== Glycine max LOC100796818, Peptidase A1 domain-containing protein ==

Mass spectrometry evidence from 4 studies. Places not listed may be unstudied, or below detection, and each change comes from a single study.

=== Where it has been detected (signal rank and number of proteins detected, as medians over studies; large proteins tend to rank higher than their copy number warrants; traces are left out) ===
* leaf  rank 180 of 1900 (3 studies, 130 to 380)
* root  rank 2400 of 5500 (1 study)

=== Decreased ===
* first trifoliate leaves of soybean (Williams 82) seedlings grown hydroponically | low phosphate vs high phosphate | 7.1-fold (n=3)
* roots including hypocotyl of 4-day-old soybean seedlings, cultivar Enrei | flooding (2 days) vs non-flooded, in wild type | 22-fold (n=3)
* roots including hypocotyl of 4-day-old soybean seedlings, flooding-tolerant mutant line | flooding (2 days) vs non-flooded, in mutant line | 7.9-fold (n=3)